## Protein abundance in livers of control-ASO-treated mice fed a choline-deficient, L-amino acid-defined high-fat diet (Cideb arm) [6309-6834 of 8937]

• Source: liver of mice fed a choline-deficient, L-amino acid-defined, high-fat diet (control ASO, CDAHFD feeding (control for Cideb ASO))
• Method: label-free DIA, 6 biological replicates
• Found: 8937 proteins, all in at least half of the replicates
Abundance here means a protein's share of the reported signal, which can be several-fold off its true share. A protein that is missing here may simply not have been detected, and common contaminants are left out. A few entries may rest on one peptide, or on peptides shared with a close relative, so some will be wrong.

Symbol	Protein id	Amount (ppm)	Detected in
Eef2k	O08796	2.8	6/6
Plaat3	Q8R3U1	2.8	6/6
Nkap	Q9D0F4	2.8	6/6
Slc47a1	Q8K0H1	2.8	6/6
Pilra	Q2YFS3	2.8	6/6
Whr1	Q9JHN8	2.8	6/6
Lrrc41	Q8K1C9	2.8	6/6
Mef2c/Mef2d/Mef2a	Q8CFN5	2.8	6/6
Cacna2d1	O08532	2.8	6/6
Ago4/Ago3	Q8CJF8	2.8	6/6
Ppp1r37	Q8BKR5	2.8	6/6
Kin	Q8K339	2.8	6/6
Cptp	Q8BS40	2.8	6/6
Ccl9	P51670	2.8	6/6
Mospd1	Q8VEL0	2.8	6/6
Ttl	P38585	2.8	6/6
Cd59a	O55186	2.8	6/6
Impdh1	P50096	2.8	6/6
Nubp1	Q9R060	2.8	6/6
Rps6ka4	Q9Z2B9	2.8	6/6
Esf1	Q3V1V3	2.8	6/6
Mtmr14	Q8VEL2	2.8	6/6
Usf1	Q61069	2.8	5/6
Iglc1	P01843	2.8	6/6
Cct6b	Q61390	2.8	6/6
Smad4	P97471	2.8	6/6
Pigx	Q99LV7	2.8	6/6
Taf5l	Q91WQ5	2.8	6/6
Mb21d2	Q8C525	2.8	6/6
Nnt	Q61941	2.8	4/6
Q3UE31	Q3UE31	2.8	6/6
Cep170	Q6A065	2.8	6/6
Dolk	Q8R2Y3	2.8	6/6
Ndc1	Q8VCB1	2.8	6/6
Usp48	Q3V0C5	2.8	6/6
Rrp8	Q9DB85	2.8	6/6
Fblim1	Q71FD7	2.8	6/6
Cnot2	Q8C5L3	2.8	6/6
Mrm3	Q5ND52	2.8	6/6
Rsf1	E9PWW9	2.8	6/6
Map2k7	Q8CE90	2.8	6/6
Fam169b	Q8CHT6	2.8	6/6
Cd34	Q64314	2.8	6/6
Rgs10	Q9CQE5	2.8	6/6
Slc9a1	Q61165	2.8	6/6
Galnt7	Q80VA0	2.8	6/6
Stk39	Q9Z1W9	2.8	6/6
Dnajb14	Q149L6	2.8	6/6
Proser2	Q8C5R2	2.8	6/6
Prex1	Q69ZK0	2.8	6/6
Asap2	Q7SIG6	2.8	6/6
Pgpep1	Q9ESW8	2.8	6/6
Mmp12	P34960	2.8	6/6
Tdp2	Q9JJX7	2.8	6/6
Art3	Q8R2G4	2.8	6/6
Ston1	Q8CDJ8	2.8	6/6
Mrpl35	Q9CQL6	2.8	6/6
Flnc	Q8VHX6	2.8	6/6
Rrp1b	Q91YK2	2.8	6/6
Lats1	Q8BYR2	2.8	6/6
Blzf1	Q8R2X8	2.8	6/6
Pak1	O88643	2.8	6/6
Rab3a	P63011	2.8	6/6
Tbc1d23	Q8K0F1	2.7	6/6
Mmp8	O70138	2.7	4/6
Elmo2	Q8BHL5	2.7	6/6
Plcl2	Q8K394	2.7	6/6
Med23	Q80YQ2	2.7	6/6
Inpp5k	Q8C5L6	2.7	6/6
Noc2l	Q9WV70	2.7	6/6
Lrrn4	P59383	2.7	6/6
Bco1	Q9JJS6	2.7	6/6
Cyp2r1	Q6VVW9	2.7	6/6
Trio	Q0KL02	2.7	6/6
Aldh1l2	Q8K009	2.7	6/6
Ecd	Q9CS74	2.7	6/6
Npr1	P18293	2.7	6/6
Utp11	Q9CZJ1	2.7	6/6
Tmub1	Q9JMG3	2.7	6/6
Mfsd1	Q9DC37	2.7	6/6
Cttnbp2nl	Q99LJ0	2.7	6/6
Cd55b/Cd55	Q61476	2.7	6/6
Gtpbp10	Q8K013	2.7	6/6
Map3k2/Map3k3	Q61083	2.7	6/6
Vps72	Q62481	2.7	6/6
Mtrf1	Q8K126	2.7	6/6
Elp5	Q99L85	2.7	6/6
Scarf2	P59222	2.7	6/6
Ap5z1	Q3U829	2.7	6/6
Dhx57	Q6P5D3	2.7	6/6
Ptpre	P49446	2.7	6/6
Dusp22	Q99N11	2.7	6/6
Tesk2	Q8VCT9	2.7	6/6
Aida	Q8C4Q6	2.7	6/6
Dnajc28	Q8VCE1	2.7	6/6
Cyth4	Q80YW0	2.7	6/6
Repin1	Q5U4E2	2.7	6/6
Bms1	Q6PGF5	2.7	6/6
Pld1	Q9Z280	2.7	6/6
Rasgrp2	Q9QUG9	2.7	6/6
Pals1	Q9JLB2	2.7	6/6
Itm2c	Q91VK4	2.7	6/6
Wdr41	Q3UDP0	2.7	6/6
Fgd4	Q91ZT5	2.7	6/6
Mtmr6	Q8VE11	2.7	6/6
Zkscan3	Q91VW9	2.7	6/6
Card6	E9PWH2	2.7	6/6
Clcn5	Q9WVD4	2.7	6/6
Romo1	P60603	2.7	6/6
Tbp/Tbpl2	P29037	2.7	6/6
Dnase1l3	O55070	2.7	6/6
Cyp2b19	O55071	2.7	6/6
Cfap410	Q8C6G1	2.7	6/6
Leng1	Q9DB98	2.7	6/6
Uhrf2	Q7TMI3	2.7	6/6
Gimap9	G3X987	2.7	6/6
Acvr1	P37172	2.6	5/6
Mgat5	Q8R4G6	2.6	6/6
Usp34	Q6ZQ93	2.6	6/6
Rnpc3	Q3UZ01	2.6	6/6
Tbc1d20	Q9D9I4	2.6	6/6
Gp1bb	P56400	2.6	6/6
Bltp2	Q5SYL3	2.6	6/6
Pdk4	O70571	2.6	6/6
Serpina11	Q8CIE0	2.6	6/6
Ptk7	Q8BKG3	2.6	6/6
Cd274	Q9EP73	2.6	6/6
Ptrh1	Q8BW00	2.6	6/6
Virma	A2AIV2	2.6	6/6
Prkcb	P68404	2.6	6/6
Eif4e3	Q9DBB5	2.6	6/6
Wwc2	Q6NXJ0	2.6	6/6
Rapgef6	Q5NCJ1	2.6	6/6
Nopchap1	Q9CX66	2.6	6/6
Homer2	Q9QWW1	2.6	6/6
Gab1	Q9QYY0	2.6	6/6
Cntfr	O88507	2.6	6/6
Vma12	Q5SYH2	2.6	6/6
Gmip	Q6PGG2	2.6	6/6
Mib2	Q8R516	2.6	6/6
Lrrc8c	Q8R502	2.6	6/6
Dip2c	E9PWR4	2.6	6/6
Ccdc97	Q9DBT3	2.6	6/6
Nabp2	Q8R2Y9	2.6	6/6
Atp5if1	O35143	2.6	4/6
Rxrb	P28704	2.6	6/6
Lpar1	P61793	2.6	6/6
Cnst	Q8CBC4	2.6	6/6
Tmub2	Q3V209	2.6	5/6
Rfx3/Rfx1/Rfx2	P48381	2.6	6/6
Ampd3	O08739	2.6	6/6
Herc2	Q4U2R1	2.6	6/6
Ankrd27	Q3UMR0	2.6	6/6
Camsap2	Q8C1B1	2.6	6/6
Pet117	P0DJF2	2.6	6/6
Cdk17	Q8K0D0	2.6	6/6
Sirt1	Q923E4	2.6	6/6
Fkbpl	O35450	2.6	6/6
Frmd4b	Q920B0	2.6	5/6
Apom	Q9Z1R3	2.6	6/6
Dhx35	A2ACQ1	2.6	6/6
Gtf2h2	Q9JIB4	2.6	6/6
Fbxl4	Q8BH70	2.6	6/6
Pls1	Q3V0K9	2.6	6/6
Ubash3b	Q8BGG7	2.6	6/6
Nt5m	Q8VCE6	2.6	6/6
Klf13	Q9JJZ6	2.6	6/6
Bud23	Q9CY21	2.6	6/6
Yeats4	Q9CR11	2.6	6/6
Epb41l1	Q9Z2H5	2.6	6/6
Sirt7	Q8BKJ9	2.6	6/6
Cdc42bpa	Q3UU96	2.6	6/6
Arfrp1	Q8BXL7	2.6	6/6
R3hcc1l	Q8BJM3	2.6	6/6
Tbc1d10b	Q8BHL3	2.6	6/6
Sec14l1	A8Y5H7	2.6	6/6
Nr1h4	Q60641	2.6	6/6
Hps3	Q91VB4	2.6	6/6
Setd6	Q9CWY3	2.6	6/6
Sipa1l2/Sipa1l1/Sipa1l3	Q80TE4	2.6	6/6
Robo2	Q7TPD3	2.6	6/6
R3hdm2	Q80TM6	2.6	6/6
Ccpg1	Q640L3	2.6	6/6
Cyp2d12	Q8BVD2	2.6	5/6
Chd2	E9PZM4	2.6	6/6
Srsf11	Q3UIX4	2.6	6/6
Arhgap29	Q8CGF1	2.6	6/6
Cyp26a1	O55127	2.6	6/6
Actmap	J3QPC3	2.6	6/6
Tlr7	P58681	2.5	6/6
Cd99l2	Q8BIF0	2.5	6/6
Slc3a1	Q91WV7	2.5	6/6
Tnfaip1	O70479	2.5	6/6
Fam8a1	Q3URQ4	2.5	6/6
Tmem134	Q8R0J4	2.5	6/6
Pam	P97467	2.5	6/6
Traf2	P39429	2.5	6/6
Ccnh	Q61458	2.5	6/6
Sh3tc1	G3X9F6	2.5	6/6
Anapc5	Q8BTZ4	2.5	6/6
Eya3	P97480	2.5	6/6
Tfeb	Q9R210	2.5	6/6
Ern1	Q9EQY0	2.5	6/6
Ighv5-9-1	A0A075B5Q6	2.5	6/6
Nup42	Q8CIC2	2.5	6/6
Nr1i3	O35627	2.5	6/6
Abraxas1	Q8BPZ8	2.5	6/6
Il4i1	O09046	2.5	6/6
Hira	Q61666	2.5	6/6
Ap1s2	Q9DB50	2.5	4/6
Abhd18	Q8C1A9	2.5	6/6
Bmal1	Q9WTL8	2.5	6/6
Xpo6	Q924Z6	2.5	6/6
Custos	Q3UY34	2.5	6/6
Dnajc16	Q80TN4	2.5	6/6
Lpcat2	Q8BYI6	2.5	6/6
Vasn	Q9CZT5	2.5	6/6
Pacs1	Q8K212	2.5	6/6
Taf12	Q8VE65	2.5	6/6
Ncoa4	Q5U4H9	2.5	6/6
Atp7a	Q64430	2.5	6/6
Nfx1	B1AY10	2.5	6/6
Maz	P56671	2.5	6/6
Micall2	Q3TN34	2.5	6/6
Ttc17	E9PVB5	2.5	6/6
Rab30	Q923S9	2.5	6/6
Slc35a1	Q61420	2.5	6/6
Tor4a	Q8BH02	2.5	6/6
Med4	Q9CQA5	2.5	6/6
Prkdc	P97313	2.5	6/6
Med30	Q9CQI9	2.5	6/6
Plekhm1	Q7TSI1	2.5	6/6
Ngrn	Q99KS2	2.5	6/6
Trim26	Q99PN3	2.5	6/6
Tmco6	Q8BQX5	2.5	6/6
Zbtb7b	Q64321	2.5	6/6
Phldb1	Q6PDH0	2.5	6/6
Ptprb	B2RU80	2.5	6/6
Wdsub1	Q9D0I6	2.5	6/6
Fcgbp	E9Q9C6	2.5	6/6
Nedd1	P33215	2.5	6/6
Fam76b	Q80XP8	2.5	6/6
Elp6	Q8BK75	2.5	6/6
Bcl9l	Q67FY2	2.5	6/6
Thbs4	Q9Z1T2	2.5	5/6
Znf219	Q6IQX8	2.5	6/6
Ddx52	Q8K301	2.5	6/6
Fnbp4	Q6ZQ03	2.5	6/6
Pop4	Q9CR08	2.5	6/6
Shb	Q6PD21	2.5	6/6
Nthl1	O35980	2.5	6/6
Tut1	Q8R3F9	2.5	6/6
Brwd1/Phip	Q921C3	2.5	6/6
Apol7a	B2RT54	2.5	6/6
Mettl22	Q8R1C6	2.5	5/6
Ly86	O88188	2.5	6/6
Mpv17	P19258	2.5	6/6
Cyp2j7	A0A140T8U1	2.5	6/6
Kdm5c	P41230	2.5	6/6
Sde2	Q8K1J5	2.5	6/6
Cyb5r4	Q3TDX8	2.5	6/6
Cmtm4	Q8CJ61	2.5	6/6
Furin	P23188	2.5	6/6
Ftsj1	Q8CBC7	2.5	6/6
P10404	P10404	2.5	6/6
Cript	O70333	2.5	6/6
Tdp1	Q8BJ37	2.5	6/6
Taf4	E9QAP7	2.5	6/6
Gtpbp2	Q3UJK4	2.5	6/6
Gtf2h4	O70422	2.5	6/6
Ly6c2	P0CW03	2.4	6/6
Vangl1	Q80Z96	2.4	6/6
Chia	Q91XA9	2.4	6/6
Telo2	Q9DC40	2.4	6/6
Tmod1	P49813	2.4	6/6
R3hcc1	Q8BSI6	2.4	6/6
Fbxo9	Q8BK06	2.4	6/6
Med15	Q924H2	2.4	6/6
Natd1	Q9DBW3	2.4	6/6
Dmxl2	Q8BPN8	2.4	6/6
Sema4b	Q62179	2.4	6/6
Syngr2	O55101	2.4	6/6
Slu7	Q8BHJ9	2.4	6/6
Cacul1	Q8R0X2	2.4	6/6
Prmt7	Q922X9	2.4	6/6
Plcd1	Q8R3B1	2.4	6/6
Tnfaip2	Q61333	2.4	6/6
Armc5	Q5EBP3	2.4	6/6
Prrc2b	Q7TPM1	2.4	6/6
Adat1	Q9JHI2	2.4	6/6
Ift22	Q9DAI2	2.4	6/6
Colec10	Q8CF98	2.4	5/6
Ttpal	Q9D3D0	2.4	6/6
Xylt2	Q9EPL0	2.4	6/6
Sh3d19	Q91X43	2.4	6/6
Prkcz	Q02956	2.4	6/6
Gzma	P11032	2.4	6/6
Sgtb	Q8VD33	2.4	5/6
Adat3	Q6PAT0	2.4	6/6
Ddx31	Q6NZQ2	2.4	6/6
Igkv4-58	P01680	2.4	6/6
Arid5b	Q8BM75	2.4	6/6
Serac1	Q3U213	2.4	6/6
Sbf2	E9PXF8	2.4	6/6
Arhgap27	A2AB59	2.4	6/6
Garre1	Q8C5X1	2.4	6/6
Usp30	Q3UN04	2.4	6/6
Setd7	Q8VHL1	2.4	6/6
Ggt6	Q6PDE7	2.4	6/6
Gjb2	Q00977	2.4	6/6
Mrc2	Q64449	2.4	6/6
Arsk	Q9D2L1	2.4	6/6
Agpat4	Q8K4X7	2.4	6/6
Slc17a9	Q8VCL5	2.4	5/6
Suz12	Q80U70	2.4	6/6
Mcm3ap	Q9WUU9	2.4	6/6
Sergef	Q80YD6	2.4	6/6
Accs	A2AIG8	2.4	6/6
Dgkz	Q80UP3	2.4	6/6
Actr8	Q8R2S9	2.4	6/6
Polr1g	Q76KJ5	2.4	6/6
Arfip2	Q8K221	2.4	6/6
Cers5	Q9D6K9	2.4	4/6
Myo19	Q5SV80	2.4	6/6
Itpkb	B2RXC2	2.4	6/6
Arl6ip6	Q8BH07	2.4	6/6
Gpatch1	Q9DBM1	2.4	6/6
Sfswap	Q3USH5	2.4	6/6
Snx21	Q3UR97	2.4	6/6
Tnfaip3	Q60769	2.4	6/6
Pik3cd	O35904	2.4	6/6
Polr1b	P70700	2.4	6/6
Ppp4r3b	Q922R5	2.4	6/6
Znf385a	Q8VD12	2.4	6/6
Tlk1/Tlk2	Q8C0V0	2.4	6/6
Polr3a	B2RXC6	2.4	6/6
Nol7	Q9D7Z3	2.4	6/6
Prr3	Q811B5	2.4	6/6
Arhgap9	Q1HDU4	2.4	6/6
Ripk2	P58801	2.3	6/6
Efemp2	Q9WVJ9	2.3	6/6
Ube3b	Q9ES34	2.3	6/6
Tyms	P07607	2.3	6/6
Prss34	Q80UR4	2.3	6/6
Vps13b	Q80TY5	2.3	6/6
Tjap1	Q9DCD5	2.3	6/6
Rbm12b1/Rbm12b2	Q80YR9	2.3	6/6
Adam9	Q61072	2.3	6/6
Coro2a	Q8C0P5	2.3	6/6
Dpcd	Q8BPA8	2.3	6/6
Terf2	O35144	2.3	6/6
Tmem106a	Q8VC04	2.3	6/6
Pbk	Q9JJ78	2.3	6/6
Pola2	P33611	2.3	6/6
Rpf1	Q7TND5	2.3	6/6
Stard3	Q61542	2.3	6/6
Mfsd6	Q8CBH5	2.3	6/6
Zbtb2	Q3V3W4	2.3	6/6
Clock	O08785	2.3	6/6
Nod1	Q8BHB0	2.3	6/6
Lama1	P19137	2.3	6/6
Nol10	Q5RJG1	2.3	6/6
Slc25a19	Q9DAM5	2.3	6/6
Sp110	Q8BVK9	2.3	6/6
Mettl1	Q9Z120	2.3	6/6
Sh3pxd2b	A2AAY5	2.3	6/6
Nhej1	Q3KNJ2	2.3	6/6
Tsen2	Q6P7W5	2.3	6/6
Tarbp1	E9Q368	2.3	6/6
Proz	Q9CQW3	2.3	6/6
Trp53rka	Q5U452	2.3	6/6
Fbxo42	Q6PDJ6	2.3	6/6
Oasl2	Q9Z2F2	2.3	6/6
Lmcd1	Q8VEE1	2.3	6/6
Smg8	Q8VE18	2.3	6/6
Usp2	O88623	2.3	6/6
Evpl	Q9D952	2.3	6/6
Pja1	O55176	2.3	6/6
Spata13	Q5DU57	2.3	6/6
Coil	Q5SU73	2.3	6/6
Prkar2b	P31324	2.3	6/6
Lrrc14	Q8VC16	2.3	6/6
Rnf130	Q8VEM1	2.3	6/6
Plxnd1	Q3UH93	2.3	6/6
Snip1	Q8BIZ6	2.3	6/6
Cdk7	Q03147	2.3	6/6
Arhgef15	Q5FWH6	2.3	6/6
Rab20	P35295	2.3	6/6
Smyd2	Q8R5A0	2.3	6/6
Gp9	O88186	2.3	6/6
Adarb1	Q91ZS8	2.3	6/6
Gkap1	Q9JMB0	2.3	6/6
Ag2	Q3UPL5	2.3	6/6
Fam185a	Q7TPD2	2.3	6/6
Malsu1	Q9CWV0	2.3	6/6
Nxpe2	Q3U095	2.3	6/6
Antxr1/Antxr2	Q9CZ52	2.3	6/6
Pbxip1	Q3TVI8	2.3	6/6
Mars2	Q499X9	2.3	6/6
Shroom1	Q5SX79	2.3	6/6
Kat8	Q9D1P2	2.3	6/6
Inhbc	P55104	2.3	6/6
Taf6	Q62311	2.3	6/6
Ddx55	Q6ZPL9	2.3	6/6
Nle1	Q8VEJ4	2.3	6/6
Tsen15	Q8R3W5	2.3	6/6
Sdhaf3	Q8BQU3	2.3	6/6
Dlc1	Q9R0Z9	2.3	6/6
Slc25a30	Q9CR58	2.3	6/6
Tgfbr1	Q64729	2.3	6/6
Timd2	Q8R183	2.3	6/6
Ogfod1	Q3U0K8	2.3	6/6
Snrnp27	Q8K194	2.3	4/6
Ppp1r9a	Q7TN74	2.3	6/6
Ipo13	Q8K0C1	2.3	6/6
Urgcp	Q5NCI0	2.3	6/6
Tmem161a	Q8VCA6	2.3	6/6
Gle1	Q8R322	2.3	6/6
Ostm1	Q8BGT0	2.3	6/6
Znf22	Q9ERU3	2.3	6/6
Cyp2c38	P56655	2.3	6/6
Sike1	Q9CPR7	2.3	6/6
Scd1	P13516	2.3	6/6
Clk3	O35492	2.3	6/6
Fem1b	Q9Z2G0	2.2	6/6
Btk	P35991	2.2	6/6
Nr2c2ap	Q3TV70	2.2	6/6
Lbh	Q9CX60	2.2	6/6
Rgp1	Q8BHT7	2.2	6/6
Ep300	B2RWS6	2.2	6/6
Pigg	D3Z3Y1	2.2	6/6
Pstk	Q8BP74	2.2	6/6
Cpeb4	Q7TN98	2.2	6/6
Lrch3	Q8BVU0	2.2	6/6
Polrmt	Q8BKF1	2.2	6/6
Gas6	Q61592	2.2	6/6
Ddx49	Q4FZF3	2.2	6/6
Tmem161b	Q8C2L6	2.2	6/6
Plxna2	P70207	2.2	6/6
Wdr6	Q99ME2	2.2	6/6
Ralgps2	Q9ERD6	2.2	6/6
Fam76a	Q922G2	2.2	6/6
Wiz	O88286	2.2	6/6
Slc22a5	Q9Z0E8	2.2	6/6
Upk3b	Q80YF6	2.2	6/6
Cic	Q924A2	2.2	6/6
Arl6ip4	Q9JM93	2.2	6/6
Faim	Q9WUD8	2.2	6/6
Thap11	Q9JJD0	2.2	6/6
Ramp2	Q9WUP0	2.2	6/6
Fpgt	G5E8F4	2.2	6/6
Dok1	P97465	2.2	6/6
Galnt4	O08832	2.2	6/6
Carmil1	Q6EDY6	2.2	6/6
Tmbim1	Q8BJZ3	2.2	6/6
Lama2	Q60675	2.2	6/6
Hddc2	Q3SXD3	2.2	6/6
Ppp1r12b	Q8BG95	2.2	6/6
Gsdme	Q9Z2D3	2.2	6/6
Phf6	Q9D4J7	2.2	6/6
Stn1	Q8K2X3	2.2	6/6
Slc4a7	Q8BTY2	2.2	6/6
Sc5d	O88822	2.2	6/6
Itga7	Q61738	2.2	6/6
Chd8	Q09XV5	2.2	6/6
Zfpm1	O35615	2.2	6/6
Leng8	Q8CBY3	2.2	6/6
Klhdc3	Q8VEM9	2.2	6/6
Stx3	Q64704	2.2	6/6
Znf318	Q99PP2	2.2	6/6
Ncoa3	O09000	2.2	6/6
Prepl	Q8C167	2.2	6/6
P01654	P01654	2.2	5/6
Kansl3	A2RSY1	2.2	6/6
Tbc1d8	Q9Z1A9	2.2	6/6
Arhgap26	Q6ZQ82	2.2	6/6
C9orf72	Q6DFW0	2.2	6/6
Prkab2	Q6PAM0	2.2	6/6
Iap	P03975	2.2	6/6
Nr2f1/Nr2f2	Q60632	2.2	6/6
Jam2	Q9JI59	2.2	6/6
Mapda	Q80SY6	2.2	6/6
Med16	Q6PGF3	2.2	6/6
Dgkq	Q6P5E8	2.2	6/6
Eif1ad	Q3THJ3	2.2	6/6
Desi1	Q9CQT7	2.2	5/6
Nsun5	Q8K4F6	2.2	6/6
Dqx1	Q924H9	2.1	6/6
Cxxc1	Q9CWW7	2.1	6/6
Trim41	Q5NCC3	2.1	6/6
Nfrkb	Q6PIJ4	2.1	6/6
Dennd4b	Q3U1Y4	2.1	6/6
Rassf8	Q8CJ96	2.1	6/6
Tfpi	O54819	2.1	5/6
Fam20a	Q8CID3	2.1	6/6
Pitpnm2	Q6ZPQ6	2.1	6/6
Kifap3	P70188	2.1	6/6
Rnf185	Q91YT2	2.1	6/6
Ppp1r3g	Q9CW07	2.1	6/6
Hbb-b2/Hbb-b1	P02089	2.1	6/6
Atm	Q62388	2.1	6/6
Pomgnt1	Q91X88	2.1	6/6
Lect2	O88803	2.1	6/6
Ighv7-3	A0A075B5R2	2.1	6/6
Tango6	Q8C3S2	2.1	6/6
Gm6710	A2ART4	2.1	6/6
Fmc1	Q9CR13	2.1	6/6
Kat2a/Kat2b	Q9JHD2	2.1	6/6
Cela1	Q91X79	2.1	6/6
Kiaa0319l	Q8K135	2.1	6/6
Ighv1-9	A0A075B5T9	2.1	6/6
Ep400	Q8CHI8	2.1	6/6
Usp46	P62069	2.1	6/6
Fcgr3	P08508	2.1	6/6
Parvg	Q9ERD8	2.1	6/6
Borcs8	Q9D6Y4	2.1	6/6
Gga3	Q8BMI3	2.1	6/6
Mrpl30	Q9D7N6	2.1	6/6
Q3U6N9	Q3U6N9	2.1	6/6
Mki67	E9PVX6	2.1	6/6
Eif2ak4	Q9QZ05	2.1	6/6
Nudt18	Q3U2V3	2.1	5/6
Tmem68	Q9D850	2.1	6/6
Cib1	Q9Z0F4	2.1	6/6
Rbpj	P31266	2.1	6/6
Rabepk	Q8VCH5	2.1	6/6